## Human herpesvirus 1 Envelope glycoprotein H (gH)

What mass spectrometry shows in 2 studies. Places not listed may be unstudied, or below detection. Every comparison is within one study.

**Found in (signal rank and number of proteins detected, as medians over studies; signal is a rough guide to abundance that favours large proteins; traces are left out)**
  mature monocyte-derived dendritic cells (Homo sapiens with human herpesvirus 2)	no. 980 of 3800 (1 study)
  monocyte-derived mature dendritic cells (Homo sapiens with Human alphaherpesvirus 1)	no. 1000 of 3900 (1 study)
  mature monocyte-derived dendritic cells (Homo sapiens with human herpesvirus 1)	no. 1100 of 3800 (1 study)
  monocyte-derived mature dendritic cells (Homo sapiens with Human alphaherpesvirus 2)	no. 1100 of 3900 (1 study)
  iPSC-derived neurons (Homo sapiens with Human alphaherpesvirus 1)	no. 4400 of 8400 (1 study)

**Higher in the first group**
  human iPSC-derived (KOLF2.1J) neurons differentiated for 21 days | HSV-1 (MOI 0.1, 5 days) vs mock infection | 17-fold (n=3)
  human iPSC-derived (KOLF2.1J) neurons differentiated for 21 days | HSV-1 (MOI 1, 5 days) vs mock infection | 13-fold (n=3)
  human iPSC-derived (KOLF2.1J) neurons differentiated for 21 days | HSV-1 (MOI 5, 5 days) vs mock infection | 15-fold (n=3)
  monocyte-derived mature dendritic cells generated in culture from human blood | HSV-1 infection (8 h) vs mock infection | quantified only in HSV-1 8 h (n=3)